## AQP1 (Aquaporin-1) in Homo sapiens

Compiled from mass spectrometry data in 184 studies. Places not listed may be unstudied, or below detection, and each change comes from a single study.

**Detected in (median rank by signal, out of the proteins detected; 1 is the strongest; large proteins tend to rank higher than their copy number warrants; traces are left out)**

femoral artery: no. 180 of 3600 (1 study)
kidney cortex: no. 300 of 4600 (2 studies, 280 to 330)
blood: no. 210 of 2000 (2 studies, 180 to 230)
high-grade glioma: no. 370 of 4600 (1 study)
infected red blood cells (Plasmodium falciparum with Homo sapiens): no. 240 of 1900 (1 study)
carotid artery: no. 99 of 280 (1 study)
white matter: no. 320 of 2600 (5 studies, 150 to 2500)
anterior lens capsule: no. 470 of 5500 (1 study)
kidney tubules: no. 480 of 5000 (1 study)
brainstem: no. 450 of 4000 (1 study)
thoracic aorta: no. 590 of 6800 (1 study)
anus: no. 370 of 2600 (1 study)
inner annulus fibrosus: no. 230 of 970 (1 study)
differentiated neural progenitor cells: no. 580 of 5900 (1 study)
bone marrow reticulocytes: no. 330 of 1700 (1 study)
urinary bladder: no. 540 of 4600 (1 study)
urine: no. 460 of 2200 (5 studies, 130 to 840)
olfactory bulb: no. 530 of 3000 (2 studies, 320 to 740)
myocardium: no. 750 of 6000 (1 study)
red blood cells: no. 240 of 620 (6 studies, 63 to 440)
right atrial appendage: no. 640 of 3900 (1 study)
cerebellum: no. 600 of 3500 (4 studies, 150 to 1800)
olfactory mucosa: no. 600 of 3300 (1 study)
bile duct: no. 720 of 4600 (1 study)
abdominal aorta: no. 260 of 600 (1 study)
outer annulus fibrosus: no. 430 of 1500 (1 study)
glioblastoma tumor: no. 650 of 3100 (1 study)
reticulocytes: no. 430 of 1200 (1 study)
interventricular septum: no. 970 of 5400 (1 study)
kidney: no. 770 of 3100 (8 studies, middle half 490 to 1300)
temporal artery: no. 980 of 4200 (1 study)
kidney tubulointerstitium: no. 1300 of 6800 (1 study)
hippocampus: no. 1100 of 4500 (4 studies, 940 to 3200)
exocrine pancreas: no. 1200 of 5800 (2 studies, 840 to 1600)
muscle-tendon tissue: no. 910 of 3000 (1 study)
adrenal gland: no. 1000 of 3600 (1 study)
substantia nigra: no. 1200 of 4800 (3 studies, 390 to 1500)
lung: no. 980 of 3100 (7 studies, 650 to 3100)
occipital artery: no. 1200 of 4200 (1 study)
glomerulus: no. 780 of 1800 (3 studies, 590 to 1200)
sonicate fluid: no. 970 of 2700 (1 study)
aortic valve: no. 1200 of 3800 (1 study)
paraganglioma: no. 1200 of 3500 (1 study)
prostate tumor xenograft: no. 820 of 1500 (1 study)
glioblastoma: no. 1000 of 2300 (3 studies, 570 to 1300)
carotid atherosclerotic plaque: no. 1200 of 3000 (2 studies, 910 to 1500)
skin: no. 1200 of 3000 (7 studies, 880 to 2600)
cerebrospinal fluid: no. 710 of 1000 (1 study)
glomeruli: no. 1400 of 3800 (2 studies, 800 to 2000)
medulla oblongata: no. 1300 of 2900 (1 study)
left atrial appendage: no. 1100 of 2200 (1 study)
thrombus: no. 850 of 1200 (1 study)
metastatic pancreatic ductal adenocarcinoma tumor: no. 2100 of 7000 (1 study)
prostate: no. 1300 of 2500 (1 study)
exocrine pancreas parenchyma: no. 2000 of 5900 (1 study)
occipital cortex: no. 1800 of 3800 (1 study)
thyroid: no. 1300 of 1900 (1 study)
heart: no. 1900 of 4200 (3 studies, 1000 to 2300)
articular chondrocytes: no. 2500 of 7200 (1 study)
CA1 region of hippocampus: no. 2100 of 5300 (1 study)
left ventricle: no. 2100 of 5300 (4 studies, 1400 to 2900)
skin tumor: no. 2500 of 6500 (1 study)
brain: no. 2200 of 5100 (3 studies, 750 to 2400)
choroid plexus organoids: no. 2400 of 6300 (1 study)
parietal cortex: no. 1900 of 3700 (1 study)
epithelium overlying fibroblastic foci: no. 1600 of 2500 (1 study)
iris: no. 1700 of 2800 (1 study)
iPSC-derived cardiomyocytes: no. 2500 of 6000 (3 studies, 2000 to 2900)
lentoid bodies: no. 3000 of 8700 (1 study)
dermal fibroblasts: no. 2500 of 5700 (2 studies, 2400 to 2600)
visceral adipose tissue: no. 1600 of 2300 (1 study)
embryoid bodies: no. 2300 of 4700 (1 study)
melanoma: no. 2400 of 4800 (1 study)
HUVEC: no. 3200 of 8500 (1 study)
fibroblastic foci: no. 1800 of 2700 (1 study)
cerebral cortex: no. 2800 of 6200 (2 studies, 2800 to 2900)
pancreatic stroma: no. 2600 of 5300 (1 study)
colon submucosa/wall: no. 2000 of 3000 (1 study)
skeletal muscle: no. 2100 of 3100 (2 studies, 1400 to 2800)
frontal cortex: no. 2300 of 3700 (3 studies, 2100 to 2600)
iPSC-derived retinal pigment epithelium: no. 3400 of 7600 (1 study)
teratoma: no. 2300 of 3400 (1 study)
jejunal enteroids: no. 3200 of 6700 (1 study)
liver: no. 2800 of 4900 (5 studies, 77 to 4200)
cerebral organoids: no. 3400 of 6800 (2 studies, 3100 to 3700)
synovial membrane: no. 3400 of 7000 (1 study)
premotor cortex: no. 2500 of 3700 (1 study)
pancreatic neuroendocrine neoplasm: no. 3500 of 7000 (1 study)
entorhinal cortex: no. 3000 of 4800 (1 study)
retinal pigment epithelium: no. 3800 of 7100 (1 study)
iPSC-derived astrocytes: no. 3300 of 5200 (1 study)
midbrain organoids: no. 3700 of 6300 (1 study)
astrocytes: no. 3500 of 5600 (1 study)
heart left ventricle: no. 3500 of 5500 (3 studies, 620 to 4600)
cardiac organoids: no. 3900 of 6600 (1 study)
cortical organoids: no. 3400 of 4800 (1 study)
AML cells: no. 3800 of 6000 (1 study)
lung tumor: no. 3900 of 5700 (2 studies, 3200 to 4500)
pancreatic islets: no. 4300 of 6900 (1 study)
brain endothelial cells: no. 5000 of 8500 (1 study)
peripheral blood mononuclear cells: no. 4400 of 6300 (1 study)
endothelial colony forming cells: no. 5200 of 8300 (1 study)
colorectal tumor: no. 5900 of 10000 (1 study)
kidney tubular epithelial cells: no. 6300 of 9200 (1 study)

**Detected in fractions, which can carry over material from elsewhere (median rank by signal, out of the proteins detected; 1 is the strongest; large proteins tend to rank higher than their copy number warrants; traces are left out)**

ascites, extracellular vesicles: no. 54 of 1500 (1 study)
red blood cells, membranes: no. 46 of 770 (2 studies, 41 to 50)
spinal cord, insoluble fraction: no. 64 of 690 (1 study)
red blood cells, membrane vesicles: no. 61 of 410 (1 study)
brain white matter, myelin: no. 250 of 4600 (1 study)
lung, insoluble fraction: no. 160 of 1400 (1 study)
urine, extracellular vesicles: no. 180 of 1600 (8 studies, middle half 120 to 250)
appendix, lysosome-enriched fraction: no. 220 of 2100 (1 study)
lung, soluble fraction: no. 240 of 2300 (1 study)
spinal cord, synaptoneurosomes: no. 400 of 5500 (1 study)
carotid atherosclerotic plaque, extracellular vesicles: no. 190 of 900 (1 study)
cingulate gyrus, sarkosyl-insoluble fraction: no. 220 of 1100 (1 study)
cerebrospinal fluid, extracellular vesicles: no. 250 of 1300 (1 study)
glomerulus, extracellular matrix-enriched fraction: no. 230 of 1100 (1 study)
glomerulus, cellular fraction: no. 360 of 2300 (1 study)
bone marrow, extracellular vesicles: no. 240 of 950 (1 study)
kidney tubulointerstitium, cellular fraction: no. 370 of 2000 (1 study)
lung, extracellular vesicles: no. 420 of 1800 (1 study)
white matter, extracellular vesicles: no. 1000 of 3500 (1 study)

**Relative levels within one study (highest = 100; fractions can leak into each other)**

bone marrow reticulocytes 100, reticulocytes 38, red blood cells 23

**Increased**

extracellular vesicles isolated from human amniotic fluid | term vs second trimester gestation | 18-fold (n=6)
human bone marrow reticulocytes vs human circulating reticulocytes isolated from peripheral blood | bone marrow (immature) reticulocytes vs circulating reticulocytes | 2.6-fold (n=4)
FACS-sorted erythroid cells from in vitro differentiation of human CD34+ hematopoietic stem and progenitor cells | polychromatophilic stage vs late basophilic stage | 6.5-fold (n=4)
FACS-sorted erythroid cells from in vitro differentiation of human CD34+ hematopoietic stem and progenitor cells | orthochromatic stage vs polychromatophilic stage | 1.7-fold (n=4)
human HCC827 lung adenocarcinoma cells | gefitinib-resistant HCC827/GR vs parental HCC827 | quantified only in GR resistant (n=3)
human iPSC-derived cardiomyocytes | day 60 vs day 5 of maturation, wild type | 160-fold (n=3)
human iPSC-derived cardiomyocytes | day 60 vs day 5 of maturation, cTnC D65A mutant | 24-fold (n=3)
human MDA-MB-231 triple-negative breast cancer cells | cisplatin-resistant vs cisplatin-sensitive | 1.7-fold (n=3)
erythrocyte membrane vesicles extruded from ghosts of human donor erythrocytes | blood frozen at -80 °C for 21 days vs fresh, extruded vesicles | 2.2-fold (n=3)
laser-microdissected grey matter of temporal cortex from human post-mortem brain | semantic dementia vs non-demented controls | 2.6-fold (n=22)
human umbilical vein endothelial cells (HUVEC) cultured under flow or static conditions | laminar vs oscillatory shear stress | 11-fold (n=4)
tissue-engineered human veins | reconditioning with whole blood vs decellularized | 3.2-fold (n=15)

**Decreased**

adrenal gland tissue from children | adrenocortical tumour vs normal adrenal tissue | 1.8-fold (n=32)
primary human brain astrocytes cultured from healthy cortical tissue | SARS-CoV-2 infection vs mock | 7.3-fold (n=3)
primary human brain astrocytes cultured from healthy cortical tissue | HIV-1 and SARS-CoV-2 co-infection vs mock | 7.8-fold (n=3)
surgically resected breast tissue from patients with triple-negative breast cancer | triple-negative breast tumor vs matched adjacent non-tumor tissue | 10-fold (n=9)
human carotid artery tissue | complicated lesion vs atheromatous plaque | quantified only in Atheroma (n=5)
adipocytes differentiated in culture from stromal vascular fraction cells of human subcutaneous adipose tissue | rosiglitazone vs solvent control | 2.3-fold (n=7)
microdissected parenchymal regions of pancreas from pancreatic ductal adenocarcinoma patients | neoplastic parenchyma vs histologically healthy acinar parenchyma | 11-fold (n=9)
human induced pluripotent stem cells 201B7 vs human dermal fibroblasts HDF1388 in culture | iPSC 201B7 vs parental dermal fibroblasts | quantified only in Fibroblasts (n=3)
human jejunal enteroids derived from adult stem cells | basal-out suspension culture vs Matrigel culture, both in differentiation medium for 6 days | quantified only in Matrigel enteroids (n=4)
human jejunal enteroids derived from adult stem cells | apical-out suspension culture vs Matrigel culture, both in differentiation medium for 6 days | quantified only in Matrigel enteroids (n=4)
adjacent non-tumour kidney tissue from patients with chromophobe renal cell carcinoma | chromophobe renal cell carcinoma tumour vs adjacent healthy kidney tissue | quantified only in healthy kidney (n=10)
fresh-frozen tumour tissue from patients with liver or bile duct cancers | hepatocellular carcinoma vs intrahepatic cholangiocarcinoma on normal liver | 7.6-fold (n=6)
lung tissue of non-small cell lung cancer patients | lung tumor vs normal tumor-adjacent tissue | 7.4-fold (n=25)
extracellular vesicles secreted by human MOLM-14 acute myeloid leukemia cells | 100 nM crenolanib vs DMSO control | 1.3-fold (n=3)
formalin-fixed paraffin-embedded pancreas tissue from people | acinar cell carcinoma vs normal | quantified only in normal (n=9)
formalin-fixed paraffin-embedded pancreas tissue from people | pancreatic ductal adenocarcinoma vs normal | quantified only in normal (n=9)
human induced pluripotent stem cell-derived retinal pigment epithelium monolayers | 48 h after enzymatic dissociation vs undissociated monolayer | 2-fold (n=3)
full-thickness skin biopsies from leg wounds of healthy older adults | 7 days after wounding vs 1 day after wounding | 1.5-fold (n=14)
primary human umbilical vein endothelial cells (HUVEC) | 1 mM glyoxal (48 h) vs untreated | 2.5-fold (n=4)

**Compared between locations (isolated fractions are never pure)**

extracellular vesicles isolated by density gradient from postmortem brain tissue of individuals with Alzheimer's disease | density fraction 4 (endo-lysosomal-enriched EVs) vs fraction 1 (plasma membrane-enriched EVs) | 1.6-fold higher (n=8)
cortical brain tissue of healthy adult humans | isolated cerebral vessels vs bulk cortical tissue | 3-fold higher (n=4)
laser-capture microdissected formalin-fixed lung tissue from humans | fibroblastic foci vs IPF alveoli | 2.2-fold lower (n=12)
FFPE IDH-wild-type glioblastoma tissue sections | yellow vs red HAVOC partition | 1.5-fold higher (n=3)
Homo sapiens | ductal organoids vs exocrine tissue | quantified only in Exocrine tissue (n=2)
Homo sapiens | islets vs exocrine tissue, non-pregnant | 2.7-fold lower (n=6)
Homo sapiens | whole adipose tissue vs stromal vascular fraction | 1.7-fold lower (n=7)
laser-microdissected formalin-fixed post-mortem human brain tissue | white matter vs cortex in control brain | 30-fold higher (n=3)